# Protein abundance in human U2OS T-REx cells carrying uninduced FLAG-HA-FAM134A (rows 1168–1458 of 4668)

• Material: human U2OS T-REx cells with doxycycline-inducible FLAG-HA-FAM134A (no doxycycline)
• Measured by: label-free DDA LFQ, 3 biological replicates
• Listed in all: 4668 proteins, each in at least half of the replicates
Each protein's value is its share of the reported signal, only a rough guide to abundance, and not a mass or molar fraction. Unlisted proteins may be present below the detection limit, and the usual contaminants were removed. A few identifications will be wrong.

• EMC1 ER membrane protein complex subunit 1 — 110 ppm
• CKS2 Cyclin-dependent kinases regulatory subunit 2 — 110 ppm
• PPP5C Serine/threonine-protein phosphatase 5 — 110 ppm
• NNT NAD(P) transhydrogenase, mitochondrial — 110 ppm
• COPS6 COP9 signalosome complex subunit 6 — 110 ppm
• ZMPSTE24 CAAX prenyl protease 1 homolog — 110 ppm
• SNRPA1 U2 small nuclear ribonucleoprotein A' — 110 ppm
• DCTN3 Dynactin subunit 3 — 110 ppm
• MRPS27 Small ribosomal subunit protein mS27 — 110 ppm
• CNPY2 Canopy FGF signaling regulator 2 — 110 ppm
• UFC1 Ubiquitin-fold modifier-conjugating enzyme 1 — 110 ppm
• NSDHL Sterol-4-alpha-carboxylate 3-dehydrogenase, decarboxylating — 110 ppm
• BMS1 Ribosome biogenesis protein BMS1 homolog — 110 ppm
• ACP1 Low molecular weight phosphotyrosine protein phosphatase — 110 ppm
• NIT2 Omega-amidase NIT2 — 110 ppm
• ADSS2 Adenylosuccinate synthetase isozyme 2 — 110 ppm
• H1-10 Histone H1.10 — 110 ppm
• SART3 Spliceosome associated factor 3, U4/U6 recycling protein — 110 ppm
• MRE11 Double-strand break repair protein MRE11 — 110 ppm
• HIP1R Huntingtin-interacting protein 1-related protein — 110 ppm
• LMAN2 Vesicular integral-membrane protein VIP36 — 110 ppm
• PPP1R7 Protein phosphatase 1 regulatory subunit 7 — 110 ppm
• SLC1A5 Neutral amino acid transporter B(0) — 110 ppm
• NAA50 N-alpha-acetyltransferase 50 — 110 ppm
• LSS Lanosterol synthase — 110 ppm
• BOLA2 BolA-like protein 2 — 110 ppm
• REEP5 Receptor expression-enhancing protein 5 — 110 ppm
• DDX39A ATP-dependent RNA helicase DDX39A — 110 ppm
• PES1 Pescadillo homolog — 110 ppm
• NMT1 Glycylpeptide N-tetradecanoyltransferase 1 — 110 ppm
• PPP2R5E Serine/threonine-protein phosphatase 2A 56 kDa regulatory subunit epsilon isoform — 110 ppm
• GAA Lysosomal alpha-glucosidase — 110 ppm
• ECI1 Enoyl-CoA delta isomerase 1, mitochondrial — 110 ppm
• DDX42 ATP-dependent RNA helicase DDX42 — 110 ppm
• SEPHS1 Selenide, water dikinase 1 — 110 ppm
• GLG1 Golgi apparatus protein 1 — 110 ppm
• RFC5 Replication factor C subunit 5 — 110 ppm
• SPC24 Kinetochore protein Spc24 — 110 ppm
• TKFC Triokinase/FMN cyclase — 110 ppm
• DDX20 Probable ATP-dependent RNA helicase DDX20 — 100 ppm
• DRG1 Developmentally-regulated GTP-binding protein 1 — 100 ppm
• NUP155 Nuclear pore complex protein Nup155 — 100 ppm
• PRKCA Protein kinase C alpha type — 100 ppm
• FUS RNA-binding protein FUS — 100 ppm
• MRPS22 Small ribosomal subunit protein mS22 — 100 ppm
• OPA1 Dynamin-like GTPase OPA1, mitochondrial — 100 ppm
• GOLGB1 Golgin subfamily B member 1 — 100 ppm
• PPIH Peptidyl-prolyl cis-trans isomerase H — 100 ppm
• NDUFB5 NADH dehydrogenase [ubiquinone] 1 beta subcomplex subunit 5, mitochondrial — 100 ppm
• NOMO1/NOMO3 BOS complex subunit NOMO1 — 100 ppm
• SNRNP70 U1 small nuclear ribonucleoprotein 70 kDa — 100 ppm
• DCTN4 Dynactin subunit 4 — 100 ppm
• GATD3 Glutamine amidotransferase-like class 1 domain-containing protein 3, mitochondrial — 100 ppm
• WDR82 WD repeat-containing protein 82 — 100 ppm
• EEA1 Early endosome antigen 1 — 100 ppm
• PSAT1 Phosphoserine aminotransferase — 100 ppm
• EWSR1 RNA-binding protein EWS — 100 ppm
• DFFA DNA fragmentation factor subunit alpha — 100 ppm
• ACOT9 Acyl-coenzyme A thioesterase 9, mitochondrial — 100 ppm
• NAGK N-acetyl-D-glucosamine kinase — 100 ppm
• U2AF1/U2AF1L4 Splicing factor U2AF 35 kDa subunit — 100 ppm
• TP53I3 Quinone oxidoreductase PIG3 — 100 ppm
• VPS4B Vacuolar protein sorting-associated protein 4B — 100 ppm
• GBF1 Golgi-specific brefeldin A-resistance guanine nucleotide exchange factor 1 — 100 ppm
• MRPS9 Small ribosomal subunit protein uS9m — 100 ppm
• CBX3 Chromobox protein homolog 3 — 100 ppm
• RPL22L1 Ribosomal protein eL22-like — 100 ppm
• UFD1 Ubiquitin recognition factor in ER-associated degradation protein 1 — 100 ppm
• RFC2 Replication factor C subunit 2 — 100 ppm
• PRKAR1A cAMP-dependent protein kinase type I-alpha regulatory subunit — 100 ppm
• POFUT1 GDP-fucose protein O-fucosyltransferase 1 — 100 ppm
• PPP1CB Serine/threonine-protein phosphatase PP1-beta catalytic subunit — 100 ppm
• COPS5 COP9 signalosome complex subunit 5 — 100 ppm
• FAM114A2 Protein FAM114A2 — 100 ppm
• MYO6 Unconventional myosin-VI — 100 ppm
• FOXK1 Forkhead box protein K1 — 100 ppm
• PRPSAP2 Phosphoribosyl pyrophosphate synthase-associated protein 2 — 100 ppm
• SWAP70 Switch-associated protein 70 — 100 ppm
• AARSD1 Alanyl-tRNA editing protein Aarsd1 — 100 ppm
• H2AZ2/H2AZ1 Histone H2A.V — 100 ppm
• DAP3 Small ribosomal subunit protein mS29 — 100 ppm
• NDRG1 Protein NDRG1 — 100 ppm
• RBM4/RBM4B RNA-binding protein 4 — 100 ppm
• RBM25 RNA-binding protein 25 — 100 ppm
• YBX3 Y-box-binding protein 3 — 100 ppm
• ATP6V1C1 V-type proton ATPase subunit C 1 — 99 ppm
• GMPPB Mannose-1-phosphate guanylyltransferase catalytic subunit beta — 99 ppm
• FKBP2 Peptidyl-prolyl cis-trans isomerase FKBP2 — 99 ppm
• ARF4 ADP-ribosylation factor 4 — 99 ppm
• ATP5MK ATP synthase F(0) complex subunit k, mitochondrial — 99 ppm
• TRIP10 Cdc42-interacting protein 4 — 99 ppm
• SRSF1 Serine/arginine-rich splicing factor 1 — 99 ppm
• PRIM2 DNA primase large subunit — 99 ppm
• DIABLO Diablo IAP-binding mitochondrial protein — 99 ppm
• GSN Gelsolin — 98 ppm
• SLK STE20-like serine/threonine-protein kinase — 98 ppm
• SNRPF Small nuclear ribonucleoprotein F — 98 ppm
• ACACA Acetyl-CoA carboxylase 1 — 97 ppm
• PPP1R13L RelA-associated inhibitor — 97 ppm
• ATP6V1E1 V-type proton ATPase subunit E 1 — 97 ppm
• PDLIM5 PDZ and LIM domain protein 5 — 97 ppm
• CCAR1 Cell division cycle and apoptosis regulator protein 1 — 97 ppm
• CBFB Core-binding factor subunit beta — 97 ppm
• CORO1B Coronin-1B — 97 ppm
• NOP2 28S rRNA (cytosine(4447)-C(5))-methyltransferase — 97 ppm
• CAP2 Adenylyl cyclase-associated protein 2 — 97 ppm
• DPM1 Dolichol-phosphate mannosyltransferase subunit 1 — 97 ppm
• HMOX2 Heme oxygenase 2 — 96 ppm
• RPE Ribulose-phosphate 3-epimerase — 96 ppm
• OGT UDP-N-acetylglucosamine--peptide N-acetylglucosaminyltransferase 110 kDa subunit — 96 ppm
• TSFM Elongation factor Ts, mitochondrial — 96 ppm
• MAD2L1 Mitotic spindle assembly checkpoint protein MAD2A — 96 ppm
• FAU Ubiquitin-like FUBI-ribosomal protein eS30 fusion protein — 96 ppm
• ENSA Alpha-endosulfine — 96 ppm
• APOL2 Apolipoprotein L2 — 96 ppm
• CARHSP1 Calcium-regulated heat-stable protein 1 — 96 ppm
• CLIP1 CAP-Gly domain-containing linker protein 1 — 96 ppm
• UTRN Utrophin — 96 ppm
• CPSF3 Cleavage and polyadenylation specificity factor subunit 3 — 96 ppm
• SLC7A5 Large neutral amino acids transporter small subunit 1 — 96 ppm
• DENR Density-regulated protein — 96 ppm
• TACC3 Transforming acidic coiled-coil-containing protein 3 — 95 ppm
• LSM2 U6 snRNA-associated Sm-like protein LSm2 — 95 ppm
• UCHL3 Ubiquitin carboxyl-terminal hydrolase isozyme L3 — 95 ppm
• PPP1R12A Protein phosphatase 1 regulatory subunit 12A — 95 ppm
• ANXA8L1/ANXA8 Annexin A8-like protein 1 — 95 ppm
• SNX5 Sorting nexin-5 — 95 ppm
• CAST Calpastatin — 95 ppm
• OSBP Oxysterol-binding protein 1 — 95 ppm
• OGA Protein O-GlcNAcase — 94 ppm
• YKT6 Synaptobrevin homolog YKT6 — 94 ppm
• ITGAV Integrin alpha-V — 94 ppm
• LANCL1 Glutathione S-transferase LANCL1 — 94 ppm
• CKS1B Cyclin-dependent kinases regulatory subunit 1 — 94 ppm
• RNMT mRNA cap guanine-N(7) methyltransferase — 94 ppm
• HEBP1 Heme-binding protein 1 — 94 ppm
• TPP2 Tripeptidyl-peptidase 2 — 94 ppm
• RAD50 DNA repair protein RAD50 — 93 ppm
• CISD1 CDGSH iron-sulfur domain-containing protein 1 — 93 ppm
• RAB34 Ras-related protein Rab-34 — 93 ppm
• NAE1 NEDD8-activating enzyme E1 regulatory subunit — 93 ppm
• GFM1 Elongation factor G, mitochondrial — 93 ppm
• CRYAB Alpha-crystallin B chain — 93 ppm
• PLOD1 Procollagen-lysine,2-oxoglutarate 5-dioxygenase 1 — 92 ppm
• FAM136A Protein FAM136A — 92 ppm
• CLPX ATP-dependent clpX-like chaperone, mitochondrial — 92 ppm
• RAB2A Ras-related protein Rab-2A — 92 ppm
• ZWINT Outer kinetochore KNL1 complex subunit ZWINT — 92 ppm
• PPFIBP1 Liprin-beta-1 — 92 ppm
• IMPA1 Inositol monophosphatase 1 — 92 ppm
• LETM1 Mitochondrial proton/calcium exchanger protein — 92 ppm
• SUPT5H Transcription elongation factor SPT5 — 92 ppm
• TBCD Tubulin-specific chaperone D — 92 ppm
• IGBP1 Immunoglobulin-binding protein 1 — 92 ppm
• NAXE NAD(P)H-hydrate epimerase — 92 ppm
• SSR4 Translocon-associated protein subunit delta — 91 ppm
• RBM3 RNA-binding protein 3 — 91 ppm
• JPT2 Jupiter microtubule associated homolog 2 — 91 ppm
• CYCS Cytochrome c — 91 ppm
• MVD Diphosphomevalonate decarboxylase — 91 ppm
• UBA3 NEDD8-activating enzyme E1 catalytic subunit — 91 ppm
• SRPRB Signal recognition particle receptor subunit beta — 91 ppm
• MTCH2 Mitochondrial carrier homolog 2 — 90 ppm
• CSTF3 Cleavage stimulation factor subunit 3 — 90 ppm
• OCIAD1 OCIA domain-containing protein 1 — 90 ppm
• NEDD8-MDP1 Magnesium-dependent phosphatase 1 — 90 ppm
• TXNDC12 Thioredoxin domain-containing protein 12 — 90 ppm
• LRRFIP1 Leucine-rich repeat flightless-interacting protein 1 — 90 ppm
• AKR7A2 Aflatoxin B1 aldehyde reductase member 2 — 90 ppm
• NT5C2 Cytosolic purine 5'-nucleotidase — 90 ppm
• COPS8 COP9 signalosome complex subunit 8 — 89 ppm
• AP3B1 AP-3 complex subunit beta-1 — 89 ppm
• UNC45A Protein unc-45 homolog A — 89 ppm
• PITPNA Phosphatidylinositol transfer protein alpha isoform — 89 ppm
• DECR1 2,4-dienoyl-CoA reductase [(3E)-enoyl-CoA-producing], mitochondrial — 89 ppm
• CPSF7 Cleavage and polyadenylation specificity factor subunit 7 — 89 ppm
• MYH14 Myosin-14 — 89 ppm
• NT5DC1 5'-nucleotidase domain-containing protein 1 — 89 ppm
• LONP1 Lon protease homolog, mitochondrial — 89 ppm
• LBR Delta(14)-sterol reductase LBR — 88 ppm
• RSU1 Ras suppressor protein 1 — 88 ppm
• EIF4A2 Eukaryotic initiation factor 4A-II — 88 ppm
• RAE1 mRNA export factor RAE1 — 88 ppm
• RSL1D1 Ribosomal L1 domain-containing protein 1 — 88 ppm
• SFXN3 Sideroflexin-3 — 88 ppm
• UBLCP1 Ubiquitin-like domain-containing CTD phosphatase 1 — 88 ppm
• XPO7 Exportin-7 — 87 ppm
• RAP1GDS1 Rap1 GTPase-GDP dissociation stimulator 1 — 87 ppm
• CAMK2G Calcium/calmodulin-dependent protein kinase type II subunit gamma — 87 ppm
• FAH Fumarylacetoacetase — 87 ppm
• PRIM1 DNA primase small subunit — 87 ppm
• PTPN2 Tyrosine-protein phosphatase non-receptor type 2 — 87 ppm
• MYCBP c-Myc-binding protein — 87 ppm
• COPZ1 Coatomer subunit zeta-1 — 87 ppm
• SRRM1 Serine/arginine repetitive matrix protein 1 — 87 ppm
• PTRHD1 Putative peptidyl-tRNA hydrolase PTRHD1 — 87 ppm
• RIC8A Chaperone Ric-8A — 86 ppm
• GPKOW G-patch domain and KOW motifs-containing protein — 86 ppm
• SCRIB Protein scribble homolog — 86 ppm
• BRAT1 Integrator complex assembly factor BRAT1 — 86 ppm
• ARL3 ADP-ribosylation factor-like protein 3 — 86 ppm
• IFIT5 Interferon-induced protein with tetratricopeptide repeats 5 — 86 ppm
• NUCB2 Nucleobindin-2 — 86 ppm
• CCNB1 G2/mitotic-specific cyclin-B1 — 86 ppm
• PODXL Podocalyxin — 86 ppm
• MRPS7 Small ribosomal subunit protein uS7m — 86 ppm
• P4HA2 Prolyl 4-hydroxylase subunit alpha-2 — 86 ppm
• CDO1 Cysteine dioxygenase type 1 — 85 ppm
• SNW1 SNW domain-containing protein 1 — 85 ppm
• MRPS5 Small ribosomal subunit protein uS5m — 85 ppm
• GNAI2 Guanine nucleotide-binding protein G(i) subunit alpha-2 — 85 ppm
• PTK2 Focal adhesion kinase 1 — 85 ppm
• SAMHD1 Deoxynucleoside triphosphate triphosphohydrolase SAMHD1 — 85 ppm
• PRKAG1 5'-AMP-activated protein kinase subunit gamma-1 — 85 ppm
• AP1B1 AP-1 complex subunit beta-1 — 85 ppm
• FAM50A Protein FAM50A — 85 ppm
• AIFM1 Apoptosis-inducing factor 1, mitochondrial — 85 ppm
• CHMP4B Charged multivesicular body protein 4b — 85 ppm
• NCKAP1 Nck-associated protein 1 — 85 ppm
• CIT Citron Rho-interacting kinase — 85 ppm
• FTO Alpha-ketoglutarate-dependent dioxygenase FTO — 85 ppm
• RB1 Retinoblastoma-associated protein — 85 ppm
• NUP214 Nuclear pore complex protein Nup214 — 84 ppm
• FARSA Phenylalanine--tRNA ligase alpha subunit — 84 ppm
• NHLRC2 NHL repeat-containing protein 2 — 84 ppm
• SGPL1 Sphingosine-1-phosphate lyase 1 — 84 ppm
• RCN2 Reticulocalbin-2 — 84 ppm
• DCTPP1 dCTP pyrophosphatase 1 — 83 ppm
• SNX3 Sorting nexin-3 — 83 ppm
• MYO1B Unconventional myosin-Ib — 83 ppm
• EEF1E1 Eukaryotic translation elongation factor 1 epsilon-1 — 83 ppm
• PUS7 Pseudouridylate synthase 7 homolog — 82 ppm
• PMM2 Phosphomannomutase 2 — 82 ppm
• GALK1 Galactokinase — 82 ppm
• BPNT1 3'(2'),5'-bisphosphate nucleotidase 1 — 82 ppm
• EDF1 Endothelial differentiation-related factor 1 — 82 ppm
• NUP37 Nucleoporin Nup37 — 82 ppm
• SMARCC1 SWI/SNF complex subunit SMARCC1 — 82 ppm
• SEC16A Protein transport protein Sec16A — 82 ppm
• LRRC20 Leucine-rich repeat-containing protein 20 — 81 ppm
• UBE2S Ubiquitin-conjugating enzyme E2 S — 81 ppm
• SMAP Small acidic protein — 81 ppm
• SPCS2 Signal peptidase complex subunit 2 — 81 ppm
• PTCD1 Pentatricopeptide repeat-containing protein 1, mitochondrial — 81 ppm
• HIBADH 3-hydroxyisobutyrate dehydrogenase, mitochondrial — 81 ppm
• CORO7 Coronin-7 — 81 ppm
• OGFOD1 Prolyl 3-hydroxylase OGFOD1 — 81 ppm
• UBE2R2 Ubiquitin-conjugating enzyme E2 R2 — 81 ppm
• CTBP2 C-terminal-binding protein 2 — 81 ppm
• NUF2 Kinetochore protein Nuf2 — 80 ppm
• RAB3GAP1 Rab3 GTPase-activating protein catalytic subunit — 80 ppm
• TRMT5 tRNA (guanine(37)-N(1))-methyltransferase — 80 ppm
• SNX1 Sorting nexin-1 — 80 ppm
• CTNNBL1 Beta-catenin-like protein 1 — 80 ppm
• MRTO4 mRNA turnover protein 4 homolog — 80 ppm
• PREP Prolyl endopeptidase — 80 ppm
• CTSA Lysosomal protective protein — 80 ppm
• ACOX1 Peroxisomal acyl-coenzyme A oxidase 1 — 80 ppm
• DPY30 Protein dpy-30 homolog — 80 ppm
• PSMD10 26S proteasome non-ATPase regulatory subunit 10 — 80 ppm
• MRPL39 Large ribosomal subunit protein mL39 — 79 ppm
• MRC2 C-type mannose receptor 2 — 79 ppm
• TNKS1BP1 182 kDa tankyrase-1-binding protein — 79 ppm
• COMT Catechol O-methyltransferase — 79 ppm
• RANBP3 Ran-binding protein 3 — 79 ppm
• COPG2 Coatomer subunit gamma-2 — 79 ppm
• EFL1 Elongation factor-like GTPase 1 — 79 ppm
• S100A6 Protein S100-A6 — 79 ppm
• TSR1 Pre-rRNA-processing protein TSR1 homolog — 79 ppm
• PLCG1 1-phosphatidylinositol 4,5-bisphosphate phosphodiesterase gamma-1 — 79 ppm
• IGF2R Cation-independent mannose-6-phosphate receptor — 79 ppm
• PQBP1 Polyglutamine-binding protein 1 — 79 ppm
• HSDL2 Hydroxysteroid dehydrogenase-like protein 2 — 79 ppm
• EXOC7 Exocyst complex component 7 — 79 ppm
• RELA Transcription factor p65 — 78 ppm
• PAGE2/PAGE2B P antigen family member 2 — 78 ppm
• DIS3 Exosome complex exonuclease RRP44 — 78 ppm
• CIP2A Protein CIP2A — 78 ppm
• RBM39 RNA-binding protein 39 — 78 ppm
• SEPTIN8 Septin-8 — 78 ppm
• HIBCH 3-hydroxyisobutyryl-CoA hydrolase, mitochondrial — 78 ppm
• PIN4 Peptidyl-prolyl cis-trans isomerase NIMA-interacting 4 — 78 ppm
• ATP5F1E/ATP5F1EP2 ATP synthase F(1) complex subunit epsilon, mitochondrial — 78 ppm
• PDLIM7 PDZ and LIM domain protein 7 — 78 ppm
• ATP5F1D ATP synthase F(1) complex subunit delta, mitochondrial — 78 ppm
• GSDMD Gasdermin-D — 78 ppm
• CNOT1 CCR4-NOT transcription complex subunit 1 — 78 ppm
• ATP5MJ ATP synthase F(0) complex subunit j, mitochondrial — 78 ppm
• GLRX Glutaredoxin-1 — 78 ppm
• THOP1 Thimet oligopeptidase — 78 ppm
• WDR5 WD repeat-containing protein 5 — 78 ppm